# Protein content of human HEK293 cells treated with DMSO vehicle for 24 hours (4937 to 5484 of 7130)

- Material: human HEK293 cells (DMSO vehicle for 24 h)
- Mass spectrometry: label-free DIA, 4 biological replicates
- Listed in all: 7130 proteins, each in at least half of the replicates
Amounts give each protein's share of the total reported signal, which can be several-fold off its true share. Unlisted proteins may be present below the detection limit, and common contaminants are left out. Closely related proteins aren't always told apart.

gene	protein name	share (ppm)
ZDHHC13	Palmitoyltransferase ZDHHC13	20
RANBP9	Ran-binding protein 9	19
PMM1	Phosphomannomutase 1	19
IQCB1	IQ calmodulin-binding motif-containing protein 1	19
DUS2	tRNA-dihydrouridine(20) synthase [NAD(P)+]-like	19
NGLY1	Peptide-N(4)-(N-acetyl-beta-glucosaminyl)asparagine amidase	19
ALKBH3	Alpha-ketoglutarate-dependent dioxygenase alkB homolog 3	19
ARV1	Protein ARV1	19
CUL4A	Cullin-4A	19
BCL9	B-cell CLL/lymphoma 9 protein	19
ANGEL2	Protein angel homolog 2	19
CDC7	Cell division cycle 7-related protein kinase	19
DLGAP4	Disks large-associated protein 4	19
FBXL12	F-box/LRR-repeat protein 12	19
SSNA1	Microtubule nucleation factor SSNA1	19
CERS5	Ceramide synthase 5	19
SCD5	Stearoyl-CoA desaturase 5	19
CENPK	Centromere protein K	19
ELP6	Elongator complex protein 6	19
SLAIN1	SLAIN motif-containing protein 1	19
LAPTM4B	Lysosomal-associated transmembrane protein 4B	19
TAF5	Transcription initiation factor TFIID subunit 5	19
RAPH1	Ras-associated and pleckstrin homology domains-containing protein 1	19
NFKBIE	NF-kappa-B inhibitor epsilon	19
RECQL5	ATP-dependent DNA helicase Q5	19
MANEAL	Glycoprotein endo-alpha-1,2-mannosidase-like protein	19
HMG20A	High mobility group protein 20A	19
MBIP	MAP3K12-binding inhibitory protein 1	19
SMAD1/SMAD9	Mothers against decapentaplegic homolog 1	19
MRPS18C	Small ribosomal subunit protein bS18m	19
SIRT2	NAD-dependent protein deacetylase sirtuin-2	19
EXO1	Exonuclease 1	19
SLC27A2	Long-chain fatty acid transport protein 2	19
PRKD2/PRKD3	Serine/threonine-protein kinase D2	19
RTN1	Reticulon-1	19
MED27	Mediator of RNA polymerase II transcription subunit 27	19
SNX8	Sorting nexin-8	19
TFDP1	Transcription factor Dp-1	19
ENPP1	Ectonucleotide pyrophosphatase/phosphodiesterase family member 1	19
CSNK1G1/CSNK1G2/CSNK1G3	Casein kinase I isoform gamma-1	19
SLC30A6	Zinc transporter 6	19
ALG11	GDP-Man:Man(3)GlcNAc(2)-PP-Dol alpha-1,2-mannosyltransferase	19
VMA22	Vacuolar ATPase assembly protein VMA22	19
ARFGEF2	Brefeldin A-inhibited guanine nucleotide-exchange protein 2	19
PHYH	Phytanoyl-CoA dioxygenase, peroxisomal	19
PDK2	[Pyruvate dehydrogenase (acetyl-transferring)] kinase isozyme 2, mitochondrial	19
RNF10	E3 ubiquitin-protein ligase RNF10	19
RMND1	Required for meiotic nuclear division protein 1 homolog	19
IKBKB	Inhibitor of nuclear factor kappa-B kinase subunit beta	19
PCGF6	Polycomb group RING finger protein 6	19
ARAP1	Arf-GAP with Rho-GAP domain, ANK repeat and PH domain-containing protein 1	19
ING5/ING4	Inhibitor of growth protein 5	19
PPP2R2D	Serine/threonine-protein phosphatase 2A 55 kDa regulatory subunit B delta isoform	19
AGPAT4	1-acyl-sn-glycerol-3-phosphate acyltransferase delta	19
ZNF767P	Protein ZNF767	19
WDR76	WD repeat-containing protein 76	19
NUSAP1	Nucleolar and spindle-associated protein 1	19
TVP23B/TVP23C	Golgi apparatus membrane protein TVP23 homolog B	19
MTERF4	Transcription termination factor 4, mitochondrial	19
NAT1	Arylamine N-acetyltransferase 1	19
PURB	Transcriptional regulator protein Pur-beta	19
NOL10	Nucleolar protein 10	19
RPS6KB2	Ribosomal protein S6 kinase beta-2	19
ACAD8	Isobutyryl-CoA dehydrogenase, mitochondrial	19
USP28	Ubiquitin carboxyl-terminal hydrolase 28	19
CDCA5	Sororin	19
IGSF8	Immunoglobulin superfamily member 8	19
TRMT11	tRNA (guanine(10)-N(2))-methyltransferase TRMT11	19
FCHO2	F-BAR domain only protein 2	19
NRM	Nurim	19
RAD54B	DNA repair and recombination protein RAD54B	19
DPH6	Diphthine--ammonia ligase	19
TRADD	Tumor necrosis factor receptor type 1-associated DEATH domain protein	19
C5orf24	UPF0461 protein C5orf24	19
MICU2	Calcium uptake protein 2, mitochondrial	19
WDR62	WD repeat-containing protein 62	19
GDE1	Glycerophosphodiester phosphodiesterase 1	19
RAPGEF6	Rap guanine nucleotide exchange factor 6	19
PPP1R21	Protein phosphatase 1 regulatory subunit 21	19
SECISBP2	Selenocysteine insertion sequence-binding protein 2	19
COL18A1	Collagen alpha-1(XVIII) chain	19
CCDC7/ENOX1	Coiled-coil domain-containing protein 7	19
SLC30A5	Proton-coupled zinc antiporter SLC30A5	19
SNCB	Beta-synuclein	19
BCDIN3D	RNA 5'-monophosphate methyltransferase	19
ATG12	Ubiquitin-like protein ATG12	19
PIK3AP1	Phosphoinositide 3-kinase adapter protein 1	19
USP4	Ubiquitin carboxyl-terminal hydrolase 4	19
PNMA8A	Paraneoplastic antigen-like protein 8A	19
PRDM15	PR domain zinc finger protein 15	19
SORBS3	Vinexin	19
HMCES	Abasic site processing protein HMCES	19
NUP42	Nucleoporin NUP42	19
CAMSAP2	Calmodulin-regulated spectrin-associated protein 2	19
ENDOD1	Endonuclease domain-containing 1 protein	19
GABARAP/GABARAPL1	Gamma-aminobutyric acid receptor-associated protein	19
STAU2	Double-stranded RNA-binding protein Staufen homolog 2	19
MAN1A1	Mannosyl-oligosaccharide 1,2-alpha-mannosidase IA	19
CHTF8	Chromosome transmission fidelity protein 8 homolog	19
TMEM164	Transmembrane protein 164	19
VPS50	Syndetin	19
PHRF1	PHD and RING finger domain-containing protein 1	18
SLC7A11	Cystine/glutamate transporter	18
ASAH1	Acid ceramidase	18
UNC119	Protein unc-119 homolog A	18
POLR3K	DNA-directed RNA polymerase III subunit RPC10	18
ARFRP1	ADP-ribosylation factor-related protein 1	18
SMARCAL1	SWI/SNF-related matrix-associated actin-dependent regulator of chromatin subfamily A-like protein 1	18
LDLR	Low-density lipoprotein receptor	18
PANK3/PANK1	Pantothenate kinase 3	18
ZZZ3	ZZ-type zinc finger-containing protein 3	18
C19orf47	Uncharacterized protein C19orf47	18
SLC35B4	Nucleotide sugar transporter SLC35B4	18
ALG9	Alpha-1,2-mannosyltransferase ALG9	18
CAP2	Adenylyl cyclase-associated protein 2	18
RMND5A	E3 ubiquitin-protein transferase RMND5A	18
SNIP1	Smad nuclear-interacting protein 1	18
TMEM259	Membralin	18
C1orf159	Uncharacterized protein C1orf159	18
L3MBTL2	Lethal(3)malignant brain tumor-like protein 2	18
GAB1	GRB2-associated-binding protein 1	18
BRSK2	Serine/threonine-protein kinase BRSK2	18
CWC22	Pre-mRNA-splicing factor CWC22 homolog	18
DYNC2I2	Cytoplasmic dynein 2 intermediate chain 2	18
PARP2	Poly [ADP-ribose] polymerase 2	18
SMG1	Serine/threonine-protein kinase SMG1	18
PARS2	Probable proline--tRNA ligase, mitochondrial	18
RC3H1	Roquin-1	18
PTPRA	Receptor-type tyrosine-protein phosphatase alpha	18
IBTK	Inhibitor of Bruton tyrosine kinase	18
SLC15A4	Solute carrier family 15 member 4	18
SELENOT	Thioredoxin reductase-like selenoprotein T	18
PLXNA1/PLXNA2/PLXNA4/…	Plexin-A1	18
RRN3/RRN3P2	RNA polymerase I-specific transcription initiation factor RRN3	18
PLEKHF2	Pleckstrin homology domain-containing family F member 2	18
TM9SF1	Transmembrane 9 superfamily member 1	18
CDC6	Cell division control protein 6 homolog	18
SPOUT1	28S rRNA (uridine-N(3))-methyltransferase	18
GNAO1	Guanine nucleotide-binding protein G(o) subunit alpha	18
TTC28	Tetratricopeptide repeat protein 28	18
MYO1E	Unconventional myosin-Ie	18
SLC26A2	Sulfate transporter	18
MFAP3L/MFAP3	Microfibrillar-associated protein 3-like	18
KCTD9	BTB/POZ domain-containing protein KCTD9	18
NIPA1	Magnesium transporter NIPA1	18
FAM210B	Protein FAM210B, mitochondrial	18
ERI1	3'-5' exoribonuclease 1	18
UCK1	Uridine-cytidine kinase 1	18
ACSF2	Medium-chain acyl-CoA ligase ACSF2, mitochondrial	18
NAA40	N-alpha-acetyltransferase 40	18
IPO13	Importin-13	18
MFN1	Mitofusin-1	18
CAMKK1	Calcium/calmodulin-dependent protein kinase kinase 1	18
ENGASE	Cytosolic endo-beta-N-acetylglucosaminidase	18
SLU7	Pre-mRNA-splicing factor SLU7	18
USP54	Ubiquitin carboxyl-terminal hydrolase 54	18
BRPF1	Peregrin	18
MUL1	Mitochondrial ubiquitin ligase activator of NFKB 1	18
UBN1	Ubinuclein-1	18
ZNF146	Zinc finger protein OZF	18
ITGA2	Integrin alpha-2	18
MRTFA	Myocardin-related transcription factor A	18
TADA3	Transcriptional adapter 3	18
BCL7C	B-cell CLL/lymphoma 7 protein family member C	18
DPY19L1	Protein C-mannosyl-transferase DPY19L1	18
DXO	Decapping and exoribonuclease protein	18
PON2	Serum paraoxonase/arylesterase 2	18
TAF7	Transcription initiation factor TFIID subunit 7	18
MBOAT2	Membrane-bound glycerophospholipid O-acyltransferase 2	18
TOM1L2	TOM1-like protein 2	18
ZNF48	Zinc finger protein 48	18
POM121	Nuclear envelope pore membrane protein POM 121	18
PCNT	Pericentrin	18
VANGL1	Vang-like protein 1	18
ABCC1	Multidrug resistance-associated protein 1	18
HAUS2	HAUS augmin-like complex subunit 2	18
Q6ZSR9	Uncharacterized protein FLJ45252	18
ZNF581	Zinc finger protein 581	18
THEM4	Acyl-coenzyme A thioesterase THEM4	18
ANKRD39	Ankyrin repeat domain-containing protein 39	18
CHD7	Chromodomain-helicase-DNA-binding protein 7	18
GALK2	N-acetylgalactosamine kinase	18
E2F4	Transcription factor E2F4	18
GEMIN8	Gem-associated protein 8	18
GATD1	Glutamine amidotransferase-like class 1 domain-containing protein 1	18
UTP6	U3 small nucleolar RNA-associated protein 6 homolog	18
TASOR2	Protein TASOR 2	18
ATG2A	Autophagy-related protein 2 homolog A	18
TEFM	Transcription elongation factor, mitochondrial	18
TCEANC2	Transcription elongation factor A N-terminal and central domain-containing protein 2	18
DHRS12	Dehydrogenase/reductase SDR family member 12	18
TTC33	Tetratricopeptide repeat protein 33	18
SPINDOC	Spindlin interactor and repressor of chromatin-binding protein	18
BAP1	Ubiquitin carboxyl-terminal hydrolase BAP1	18
PEX19	Peroxisomal biogenesis factor 19	18
RAB3A	Ras-related protein Rab-3A	18
MALT1	Mucosa-associated lymphoid tissue lymphoma translocation protein 1	18
RBM20	RNA-binding protein 20	18
CCDC88A	Girdin	18
PNPLA8	Calcium-independent phospholipase A2-gamma	18
B2M	Beta-2-microglobulin	18
ATG4C	Cysteine protease ATG4C	18
PCDH9	Protocadherin-9	18
L3HYPDH	Trans-3-hydroxy-L-proline dehydratase	18
EPN2	Epsin-2	18
LHPP	Phospholysine phosphohistidine inorganic pyrophosphate phosphatase	18
FAM120B	Constitutive coactivator of peroxisome proliferator-activated receptor gamma	18
COQ8B	Atypical kinase COQ8B, mitochondrial	18
SELENOK	Selenoprotein K	18
AGPAT3	1-acyl-sn-glycerol-3-phosphate acyltransferase gamma	17
DNAH2	Dynein axonemal heavy chain 2	17
SURF2	Surfeit locus protein 2	17
FCHSD2	F-BAR and double SH3 domains protein 2	17
IFT74	Intraflagellar transport protein 74 homolog	17
MID1IP1	Mid1-interacting protein 1	17
ALKBH7	Alpha-ketoglutarate-dependent dioxygenase alkB homolog 7, mitochondrial	17
HPS6	BLOC-2 complex member HPS6	17
JUN	Transcription factor Jun	17
SMG9	Nonsense-mediated mRNA decay factor SMG9	17
TMEM184C	Transmembrane protein 184C	17
PRMT6	Protein arginine N-methyltransferase 6	17
ATRIP	ATR-interacting protein	17
PICK1	PRKCA-binding protein	17
BMP2K	BMP-2-inducible protein kinase	17
DHDDS	Dehydrodolichyl diphosphate synthase complex subunit DHDDS	17
CD55	Complement decay-accelerating factor	17
RBM45	RNA-binding protein 45	17
STARD9	StAR-related lipid transfer protein 9	17
PIK3R2	Phosphatidylinositol 3-kinase regulatory subunit beta	17
BUB1	Mitotic checkpoint serine/threonine-protein kinase BUB1	17
RRS1	Ribosome biogenesis regulatory protein homolog	17
CRBN	Protein cereblon	17
TYW5	tRNA wybutosine-synthesizing protein 5	17
ALKBH1	Nucleic acid dioxygenase ALKBH1	17
LIAS	Lipoyl synthase, mitochondrial	17
PTPN12	Tyrosine-protein phosphatase non-receptor type 12	17
SMG8	Nonsense-mediated mRNA decay factor SMG8	17
MYSM1	Deubiquitinase MYSM1	17
ZNF22	Zinc finger protein 22	17
MAPKAPK5	MAP kinase-activated protein kinase 5	17
ATG101	Autophagy-related protein 101	17
CEP44	Centrosomal protein of 44 kDa	17
PDSS2	All trans-polyprenyl-diphosphate synthase PDSS2	17
MRPL33	Large ribosomal subunit protein bL33m	17
SLC17A5	Sialin	17
MPHOSPH10	U3 small nucleolar ribonucleoprotein protein MPP10	17
PTTG1IP	Pituitary tumor-transforming gene 1 protein-interacting protein	17
TANGO6	Transport and Golgi organization protein 6 homolog	17
CIR1	Corepressor interacting with RBPJ 1	17
ARHGEF12	Rho guanine nucleotide exchange factor 12	17
ARHGAP5	Rho GTPase-activating protein 5	17
ZWILCH	Protein zwilch homolog	17
RIOK2	Serine/threonine-protein kinase RIO2	17
PISD	Phosphatidylserine decarboxylase proenzyme, mitochondrial	17
EDEM3	ER degradation-enhancing alpha-mannosidase-like protein 3	17
MLST8	Target of rapamycin complex subunit LST8	17
HEATR5B	HEAT repeat-containing protein 5B	17
POMGNT2	Protein O-linked-mannose beta-1,4-N-acetylglucosaminyltransferase 2	17
OFD1	Centriole and centriolar satellite protein OFD1	17
LAMC1	Laminin subunit gamma-1	17
PUM3	Pumilio homolog 3	17
STAT2	Signal transducer and activator of transcription 2	17
CDC42EP2	Cdc42 effector protein 2	17
RNF34	E3 ubiquitin-protein ligase RNF34	17
DHRS13	Dehydrogenase/reductase SDR family member 13	17
SACS	Sacsin	17
RBMS2	RNA-binding motif, single-stranded-interacting protein 2	17
TSEN2	tRNA-splicing endonuclease subunit Sen2	17
NHSL3	NHS-like protein 3	17
VMA12	Vacuolar ATPase assembly protein VMA12	17
RANBP10	Ran-binding protein 10	17
SMDT1	Essential MCU regulator, mitochondrial	17
NOCT	Nocturnin	17
ERO1B	ERO1-like protein beta	17
FHIP2A	FHF complex subunit HOOK interacting protein 2A	17
SLC39A6	Zinc transporter ZIP6	17
CENPU	Centromere protein U	17
RSBN1	Lysine-specific demethylase 9	17
FAM86B1/EEF2KMT/FAM86B2/…	Putative protein N-methyltransferase FAM86B1	17
KIF18B	Kinesin-like protein KIF18B	17
GOLGA5	Golgin subfamily A member 5	17
EBF1/EBF4/EBF3	Transcription factor COE1	17
FAM117B	Protein FAM117B	17
SHCBP1	SHC SH2 domain-binding protein 1	17
DCAF10	DDB1- and CUL4-associated factor 10	17
CEBPB	CCAAT/enhancer-binding protein beta	17
AMBRA1	Activating molecule in BECN1-regulated autophagy protein 1	17
STXBP5L/STXBP5	Syntaxin-binding protein 5-like	17
STEAP1B/STEAP1	STEAP family member 1B	17
TRAPPC8	Trafficking protein particle complex subunit 8	17
ARL10	ADP-ribosylation factor-like protein 10	17
FYN	Tyrosine-protein kinase Fyn	17
PECR	Peroxisomal trans-2-enoyl-CoA reductase	17
FBN2/FBN1	Fibrillin-2	17
USP38	Ubiquitin carboxyl-terminal hydrolase 38	17
ENO3	Beta-enolase	17
ERICH1	Glutamate-rich protein 1	17
CT45A7/CT45A10/CT45A6/…	Cancer/testis antigen family 45 member A7	17
YES1	Tyrosine-protein kinase Yes	17
MTMR12	Myotubularin-related protein 12	17
TPRKB	EKC/KEOPS complex subunit TPRKB	17
ALAD	Delta-aminolevulinic acid dehydratase	17
PKMYT1	Membrane-associated tyrosine- and threonine-specific cdc2-inhibitory kinase	17
CEP78	Centrosomal protein of 78 kDa	17
KIF5C	Kinesin heavy chain isoform 5C	17
TBC1D10A	TBC1 domain family member 10A	17
TAOK2	Serine/threonine-protein kinase TAO2	17
MTARC2	Mitochondrial amidoxime reducing component 2	17
TAB2	TGF-beta-activated kinase 1 and MAP3K7-binding protein 2	17
EMB	Embigin	17
DTWD1	tRNA-uridine aminocarboxypropyltransferase 1	17
PSMC3IP	Homologous-pairing protein 2 homolog	17
NDE1	Nuclear distribution protein nudE homolog 1	17
IRF2BPL	Probable E3 ubiquitin-protein ligase IRF2BPL	17
SERPINB7	Serpin B7	17
BBS2	BBSome complex member BBS2	17
RRP36	Ribosomal RNA processing protein 36 homolog	17
MT-ND5	NADH-ubiquinone oxidoreductase chain 5	17
PDSS1	All trans-polyprenyl-diphosphate synthase PDSS1	17
RMC1	Regulator of MON1-CCZ1 complex	17
B4GALT1	Beta-1,4-galactosyltransferase 1	17
KBTBD2	Kelch repeat and BTB domain-containing protein 2	17
INTS2	Integrator complex subunit 2	17
PCBD2	Pterin-4-alpha-carbinolamine dehydratase 2	17
ACADS	Short-chain specific acyl-CoA dehydrogenase, mitochondrial	16
RNF141	RING finger protein 141	16
OSBPL2	Oxysterol-binding protein-related protein 2	16
PPP3CB	Serine/threonine-protein phosphatase 2B catalytic subunit beta isoform	16
C18orf21	UPF0711 protein C18orf21	16
SCAF1	Splicing factor, arginine/serine-rich 19	16
SF3B5	Splicing factor 3B subunit 5	16
PRR12	Proline-rich protein 12	16
PDK1	[Pyruvate dehydrogenase (acetyl-transferring)] kinase isozyme 1, mitochondrial	16
GPN3	GPN-loop GTPase 3	16
FBLIM1	Filamin-binding LIM protein 1	16
SMG5	Nonsense-mediated mRNA decay factor SMG5	16
SLC25A14	Brain mitochondrial carrier protein 1	16
SGK3	Serine/threonine-protein kinase Sgk3	16
DNAJB14	DnaJ homolog subfamily B member 14	16
TTYH3	Protein tweety homolog 3	16
ATE1	Arginyl-tRNA--protein transferase 1	16
B3GALT6	Beta-1,3-galactosyltransferase 6	16
MCM10	Protein MCM10 homolog	16
SENP1	Sentrin-specific protease 1	16
INO80E	INO80 complex subunit E	16
DDHD2	Triacylglycerol hydrolase DDHD2	16
PNISR	Arginine/serine-rich protein PNISR	16
PLA2G15	Lysosomal phospholipase A and acyltransferase	16
DMAC2	Distal membrane-arm assembly complex protein 2	16
HSPA1L	Heat shock 70 kDa protein 1-like	16
CBX2	Chromobox protein homolog 2	16
LGMN	Legumain	16
PSTPIP2	Proline-serine-threonine phosphatase-interacting protein 2	16
PAX6	Paired box protein Pax-6	16
C1orf174	UPF0688 protein C1orf174	16
DECR2	Peroxisomal 2,4-dienoyl-CoA reductase [(3E)-enoyl-CoA-producing]	16
CHD3	Chromodomain-helicase-DNA-binding protein 3	16
SIRT6	NAD-dependent protein deacylase sirtuin-6	16
MSL1	Male-specific lethal 1 homolog	16
ZBTB2	Zinc finger and BTB domain-containing protein 2	16
DGCR6	Protein DGCR6	16
SUFU	Suppressor of fused homolog	16
HELB	DNA helicase B	16
PHF21A	PHD finger protein 21A	16
JADE3	Protein Jade-3	16
PABIR1	PPP2R1A-PPP2R2A-interacting phosphatase regulator 1	16
UTP4	U3 small nucleolar RNA-associated protein 4 homolog	16
RCOR3	REST corepressor 3	16
TGOLN2	Trans-Golgi network integral membrane protein 2	16
CYBC1	Cytochrome b-245 chaperone 1	16
DAP	Death-associated protein 1	16
MRM2	rRNA methyltransferase 2, mitochondrial	16
ELF2	ETS-related transcription factor Elf-2	16
STX16	Syntaxin-16	16
GLCCI1	Glucocorticoid-induced transcript 1 protein	16
SLC23A2	Solute carrier family 23 member 2	16
C7orf25	UPF0415 protein C7orf25	16
USF1	Upstream stimulatory factor 1	16
DNAJB2	DnaJ homolog subfamily B member 2	16
GNPDA2	Glucosamine-6-phosphate deaminase 2	16
ATG4A	Cysteine protease ATG4A	16
YIPF1	Protein YIPF1	16
SPATS2	Spermatogenesis-associated serine-rich protein 2	16
MTM1	Myotubularin	16
ARL15	ADP-ribosylation factor-like protein 15	16
USP20	Ubiquitin carboxyl-terminal hydrolase 20	16
SAPCD2	Suppressor APC domain-containing protein 2	16
TJAP1	Tight junction-associated protein 1	16
GPC4	Glypican-4	16
FAM241B	Protein FAM241B	16
KIF3B	Kinesin-like protein KIF3B	16
LIX1L	LIX1-like protein	16
SLC44A1	Choline transporter-like protein 1	16
PJA1	E3 ubiquitin-protein ligase Praja-1	16
MNX1	Motor neuron and pancreas homeobox protein 1	16
TTL	Tubulin--tyrosine ligase	16
MEX3D	RNA-binding protein MEX3D	16
MCM3AP	Germinal-center associated nuclear protein	16
KRT8	Keratin, type II cytoskeletal 8	16
MARCHF6	E3 ubiquitin-protein ligase MARCHF6	16
MRGBP	MRG/MORF4L-binding protein	16
ZNF740	Zinc finger protein 740	16
CTIF	CBP80/20-dependent translation initiation factor	16
COIL	Coilin	16
COMMD8	COMM domain-containing protein 8	16
VRK3	Serine/threonine-protein kinase VRK3	16
WNK2	Serine/threonine-protein kinase WNK2	16
AKAP11	A-kinase anchor protein 11	16
AIRIM	AFG2-interacting ribosome maturation factor	16
STX6	Syntaxin-6	16
TUT7	Terminal uridylyltransferase 7	16
PNPLA2	Patatin-like phospholipase domain-containing protein 2	16
AGAP1	Arf-GAP with GTPase, ANK repeat and PH domain-containing protein 1	16
QSER1	Glutamine and serine-rich protein 1	16
FBXW9	F-box/WD repeat-containing protein 9	16
MINK1	Misshapen-like kinase 1	16
DTWD2	tRNA-uridine aminocarboxypropyltransferase 2	16
SNX11	Sorting nexin-11	16
SEC61A2	Protein transport protein Sec61 subunit alpha isoform 2	16
ATAD2B/ATAD2	ATPase family AAA domain-containing protein 2B	16
SMURF2	E3 ubiquitin-protein ligase SMURF2	16
STX3	Syntaxin-3	16
NFX1	Transcriptional repressor NF-X1	16
WDR45	WD repeat domain phosphoinositide-interacting protein 4	16
TAF1C	TATA box-binding protein-associated factor RNA polymerase I subunit C	16
TAF8	Transcription initiation factor TFIID subunit 8	16
UPP1	Uridine phosphorylase 1	16
CASP8	Caspase-8	16
FAM3A	Protein FAM3A	16
FANCG	Fanconi anemia group G protein	16
IMPA2	Inositol monophosphatase 2	16
NBAS	NBAS subunit of NRZ tethering complex	15
CDC42BPA	Serine/threonine-protein kinase MRCK alpha	15
COMMD5	COMM domain-containing protein 5	15
KNOP1	Lysine-rich nucleolar protein 1	15
ZNF644	Zinc finger protein 644	15
FBXL19	F-box/LRR-repeat protein 19	15
PACS2	Phosphofurin acidic cluster sorting protein 2	15
CRTC1	CREB-regulated transcription coactivator 1	15
ANAPC4	Anaphase-promoting complex subunit 4	15
IFT81	Intraflagellar transport protein 81 homolog	15
AMDHD2	N-acetylglucosamine-6-phosphate deacetylase	15
HUS1	Checkpoint protein HUS1	15
NOVA1	RNA-binding protein Nova-1	15
COMMD3	COMM domain-containing protein 3	15
UACA	Uveal autoantigen with coiled-coil domains and ankyrin repeats	15
BECN1	Beclin-1	15
MAU2	MAU2 chromatid cohesion factor homolog	15
SLC16A10	Monocarboxylate transporter 10	15
TMEM201	Transmembrane protein 201	15
PEX1	Peroxisomal ATPase PEX1	15
PLGRKT	Plasminogen receptor (KT)	15
MAPK7	Mitogen-activated protein kinase 7	15
MAGED4	Melanoma-associated antigen D4	15
NWD1	NACHT domain- and WD repeat-containing protein 1	15
PDLIM4	PDZ and LIM domain protein 4	15
ENDOG	Endonuclease G, mitochondrial	15
SDSL	Serine dehydratase-like	15
SLC18B1	MFS-type transporter SLC18B1	15
MED30	Mediator of RNA polymerase II transcription subunit 30	15
OXR1	Oxidation resistance protein 1	15
LMBRD2	G-protein coupled receptor-associated protein LMBRD2	15
GPSM1	G-protein-signaling modulator 1	15
CDK8	Cyclin-dependent kinase 8	15
NKTR	NK-tumor recognition protein	15
AGTPBP1	Cytosolic carboxypeptidase 1	15
TARS3	Threonine--tRNA ligase 2, cytoplasmic	15
SMAD3	Mothers against decapentaplegic homolog 3	15
TPBG	Trophoblast glycoprotein	15
DST	Dystonin	15
GCC1	GRIP and coiled-coil domain-containing protein 1	15
PTPN14	Tyrosine-protein phosphatase non-receptor type 14	15
TDP1	Tyrosyl-DNA phosphodiesterase 1	15
WWP2	NEDD4-like E3 ubiquitin-protein ligase WWP2	15
TRIM3	Tripartite motif-containing protein 3	15
CLK3	Dual specificity protein kinase CLK3	15
GXYLT1	Glucoside xylosyltransferase 1	15
NFATC3	Nuclear factor of activated T-cells, cytoplasmic 3	15
URGCP	Up-regulator of cell proliferation	15
PLPP6	Polyisoprenoid diphosphate/phosphate phosphohydrolase PLPP6	15
ATP2C1	Calcium-transporting ATPase type 2C member 1	15
BRD1	Bromodomain-containing protein 1	15
ARHGEF10	Rho guanine nucleotide exchange factor 10	15
EIF2AK4	eIF-2-alpha kinase GCN2	15
ZBTB21	Zinc finger and BTB domain-containing protein 21	15
LZTR1	Leucine-zipper-like transcriptional regulator 1	15
TRUB2	Pseudouridylate synthase TRUB2, mitochondrial	15
CDC40	Pre-mRNA-processing factor 17	15
GDPGP1	GDP-D-glucose phosphorylase 1	15
KLRG2	Killer cell lectin-like receptor subfamily G member 2	15
TMEM115	Transmembrane protein 115	15
RAB11FIP2	Rab11 family-interacting protein 2	15
ELOVL1	Very long chain fatty acid elongase 1	15
CASTOR2	Cytosolic arginine sensor for mTORC1 subunit 2	15
SLC35B1	Solute carrier family 35 member B1	15
GPBP1	Vasculin	15
BTBD2/BTBD1	BTB/POZ domain-containing protein 2	15
TRIOBP	TRIO and F-actin-binding protein	15
NMNAT1	Nicotinamide/nicotinic acid mononucleotide adenylyltransferase 1	15
B3GAT3	Galactosylgalactosylxylosylprotein 3-beta-glucuronosyltransferase 3	15
FAM234B	Protein FAM234B	15
MTHFSD	Methenyltetrahydrofolate synthase domain-containing protein	15
PAM	Peptidyl-glycine alpha-amidating monooxygenase	15
NUDT10	Diphosphoinositol polyphosphate phosphohydrolase 3-alpha	15
RIPOR1	Rho family-interacting cell polarization regulator 1	15
SAC3D1	SAC3 domain-containing protein 1	15
ARNT	Aryl hydrocarbon receptor nuclear translocator	15
R3HDM2	R3H domain-containing protein 2	15
AP3B2	AP-3 complex subunit beta-2	15
GPX1	Glutathione peroxidase 1	15
FOXP1	Forkhead box protein P1	15
OTUD3	OTU domain-containing protein 3	15
CDCA3	Cell division cycle-associated protein 3	15
TWNK	Twinkle mtDNA helicase	15
RNF169	E3 ubiquitin-protein ligase RNF169	15
FAM98C	Protein FAM98C	15
AHDC1	Transcription factor Gibbin	15
RREB1	Ras-responsive element-binding protein 1	15
ADGRL2	Adhesion G protein-coupled receptor L2	15
TRIM21	E3 ubiquitin-protein ligase TRIM21	15
ANKRD13C/ANKRD13D/ANKRD13B	Ankyrin repeat domain-containing protein 13C	15
COA1	Cytochrome c oxidase assembly factor 1 homolog	15
MIGA1	Mitoguardin 1	15
HDAC3	Histone deacetylase 3	15
KMT2A	Histone-lysine N-methyltransferase 2A	15
MBTD1	MBT domain-containing protein 1	15
MAGI3	Membrane-associated guanylate kinase, WW and PDZ domain-containing protein 3	15
HYCC1	Hyccin	15
MID2	Probable E3 ubiquitin-protein ligase MID2	15
RYBP	RING1 and YY1-binding protein	15
CHPT1	Cholinephosphotransferase 1	15
CDR2	Cerebellar degeneration-related protein 2	15
STARD10	START domain-containing protein 10	15
NEDD1	Protein NEDD1	15
PIAS1	E3 SUMO-protein ligase PIAS1	15
MARK1	Serine/threonine-protein kinase MARK1	15
THAP12	52 kDa repressor of the inhibitor of the protein kinase	15
RANGRF	Ran guanine nucleotide release factor	15
GALT	Galactose-1-phosphate uridylyltransferase	15
INPP5B	Type II inositol 1,4,5-trisphosphate 5-phosphatase	15
UXT	Protein UXT	15
RIPK2	Receptor-interacting serine/threonine-protein kinase 2	15
CASP9	Caspase-9	15
DNTTIP2	Deoxynucleotidyltransferase terminal-interacting protein 2	15
HEMK2	Methyltransferase HEMK2	15
KIAA1191	Putative monooxygenase p33MONOX	15
ZFYVE1	Zinc finger FYVE domain-containing protein 1	15
RBL1	Retinoblastoma-like protein 1	15